Plasmodium falciparum PF3D7_0615600 Zinc finger protein, putative

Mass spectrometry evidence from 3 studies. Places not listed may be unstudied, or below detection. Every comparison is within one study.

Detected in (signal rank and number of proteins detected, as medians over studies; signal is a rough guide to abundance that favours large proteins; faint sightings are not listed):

  cultured cells: no. 1500 of 3800 (2 studies, 1100 to 2000)
  asexual blood stage (Plasmodium falciparum with Homo sapiens): no. 2500 of 5900 (1 study)
  gametocytes: no. 2300 of 4300 (1 study)